Title: Proximity labelling by full-length Ku70-BioID2 versus nuclear-targeted BioID2 in human HEK293 cells

Ku70 (gene XRCC6) pairs with Ku80 to form the Ku heterodimer, which binds broken DNA ends and starts non-homologous end joining. Stable HEK293 lines expressed either full-length Ku70 fused to the promiscuous biotin ligase BioID2, or BioID2 carrying only the Ku70 nuclear localization signal. Cells were given biotin for 24 h, and biotinylated proteins were captured on streptavidin beads and identified by LC-MS/MS with spectral counting. The nuclear-targeted BioID2 control marks proteins that any nuclear ligase would label.

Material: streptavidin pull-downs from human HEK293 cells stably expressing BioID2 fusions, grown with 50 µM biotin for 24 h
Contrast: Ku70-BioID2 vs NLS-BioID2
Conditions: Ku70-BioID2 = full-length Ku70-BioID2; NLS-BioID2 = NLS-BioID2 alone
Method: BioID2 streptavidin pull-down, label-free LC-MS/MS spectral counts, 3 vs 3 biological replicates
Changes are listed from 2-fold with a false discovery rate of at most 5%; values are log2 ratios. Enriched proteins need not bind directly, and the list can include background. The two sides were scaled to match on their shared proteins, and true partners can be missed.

Of 1404 proteins tested, 1 was enriched.

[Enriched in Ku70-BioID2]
XRCC6 (X-ray repair cross-complementing protein 6) [P12956]; +3.9, 3/3 agree, q=0.001

XRCC6, the single enriched protein, is Ku70 itself. Its signal comes mostly from the bait fusion, through self-biotinylation and the fusion's own peptides, and cannot be separated from endogenous Ku70. The nuclear-targeted control also labels known Ku partners, so true Ku70 interactors can fail this comparison.